ZMO1772 NAD(P)H quinone oxidoreductase, PIG3 family, Zymomonas mobilis

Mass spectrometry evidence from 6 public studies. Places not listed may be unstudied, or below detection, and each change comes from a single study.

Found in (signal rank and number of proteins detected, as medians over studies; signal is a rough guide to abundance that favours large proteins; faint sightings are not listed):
- cultured cells: #860 of 1500 (6 studies, 700 to 1000)

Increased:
- cellobiose-adapted growth vs glucose growth [cell pellets of Zymomonas mobilis ZM4 expressing Caulobacter crescentus glycosyl hydrolase GH3]: 3× (n=3)
- cellobiose-adapted growth vs glucose growth [extracellular fraction (culture supernatant) of Zymomonas mobilis ZM4 expressing Caulobacter crescentus glycosyl hydrolase GH3]: 3.3× (n=3)
- 6 h vs first sample during ammonium-limited shift to N2 fixation [anaerobic minimal-medium cultures of Zymomonas mobilis ZM4 grown on glucose]: 1.8× (n=3)
- 100% hydrolysate vs minimal medium [Zymomonas mobilis ZM4 cultures grown anaerobically]: 1.7× (n=3)
- 0.6 M ethanol vs untreated minimal medium [Zymomonas mobilis ZM4 cultures grown anaerobically]: 1.6× (n=3)
- 0.8 M ethanol vs untreated minimal medium [Zymomonas mobilis ZM4 cultures grown anaerobically]: 1.7× (n=3)
- 0.15 M isobutanol vs untreated minimal medium [Zymomonas mobilis ZM4 cultures grown anaerobically]: 1.6× (n=4)